== PS O-40:4 ==

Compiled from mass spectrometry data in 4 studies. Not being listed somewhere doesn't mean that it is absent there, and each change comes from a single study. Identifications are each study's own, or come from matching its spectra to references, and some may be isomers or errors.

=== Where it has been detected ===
- MIA PaCa-2 cells (Homo sapiens); 1 study
- frontal cortex (Homo sapiens); 1 study
- brain (Mus musculus); 1 study
- spinal cord (Mus musculus); 1 study
- cultured cells (Trypanosoma brucei brucei); 1 study

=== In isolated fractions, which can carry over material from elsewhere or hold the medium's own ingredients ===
- frontal cortex, extracellular vesicles (Homo sapiens); 1 study

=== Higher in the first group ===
- Cre-positive (Myrf loss) vs Cre-negative, 6 weeks after tamoxifen, in brain of Plp1-iCKO-Myrf mice: 4.1-fold (n=3)
- Cre-positive (Myrf loss) vs Cre-negative, 12 weeks after tamoxifen, in brain of Plp1-iCKO-Myrf mice: 1.7-fold (n=5)
- Cre-positive (Myrf loss) vs Cre-negative, 12 weeks after tamoxifen, in spinal cord of Plp1-iCKO-Myrf mice: 3.1-fold (n=5)
- Cre-positive (Myrf loss) vs Cre-negative, 24 weeks after tamoxifen, in spinal cord of Plp1-iCKO-Myrf mice: 3.3-fold (n=3)

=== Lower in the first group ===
- MMV688279 (0.5 µM, 5 h) vs DMSO, in cultured bloodstream-form Trypanosoma brucei brucei strain 427 cells: 1.7-fold (n=4)
- MMV688776 (0.5 µM, 5 h) vs DMSO, in cultured bloodstream-form Trypanosoma brucei brucei strain 427 cells: 2.7-fold (n=3)
- MMV688796 (0.5 µM, 5 h) vs DMSO, in cultured bloodstream-form Trypanosoma brucei brucei strain 427 cells: 1.7-fold (n=3)
- MMV688797 (0.5 µM, 5 h) vs DMSO, in cultured bloodstream-form Trypanosoma brucei brucei strain 427 cells: 1.7-fold (n=4)